Streptomyces coelicolor prfB Peptide chain release factor 2 [Q53915]

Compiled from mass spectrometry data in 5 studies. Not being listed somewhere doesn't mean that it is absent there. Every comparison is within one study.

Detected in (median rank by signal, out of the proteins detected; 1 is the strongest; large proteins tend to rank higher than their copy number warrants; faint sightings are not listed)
  cultured cells	rank 470 of 1900 (4 studies, 320 to 660)

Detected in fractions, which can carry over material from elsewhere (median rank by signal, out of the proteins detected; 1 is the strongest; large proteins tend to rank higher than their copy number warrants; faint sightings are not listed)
  cultured cells, 70S ribosome fraction	rank 74 of 390 (1 study)

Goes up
  strain 2H1I vs wild type [Streptomyces coelicolor colonies grown on SFM agar]: 1.6× (n=3)

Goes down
  wblC deletion vs wild type, both treated with tetracycline [70S ribosome fractions from Streptomyces coelicolor A3(2) wblC deletion mutant cells vs 70S ribosome fractions from wild-type Streptomyces coelicolor A3(2) cells]: 2.3× (n=4)